## prmt5 (Protein arginine N-methyltransferase 5) in Danio rerio

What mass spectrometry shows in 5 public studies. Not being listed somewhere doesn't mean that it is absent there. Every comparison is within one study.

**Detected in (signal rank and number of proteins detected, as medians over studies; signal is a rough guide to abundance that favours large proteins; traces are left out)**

  PAC2 cells: #1100 of 6400 (1 study)
  sperm: #1200 of 4700 (1 study)
  larva: #2200 of 6000 (1 study)
  larval trunk: #2400 of 5700 (1 study)
  liver: #2900 of 5200 (1 study)

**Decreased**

  zebrafish PAC2 embryonic cell line cultured cells | day 28 (late stationary phase) vs day 4 (early exponential phase) | 1.5-fold (n=3)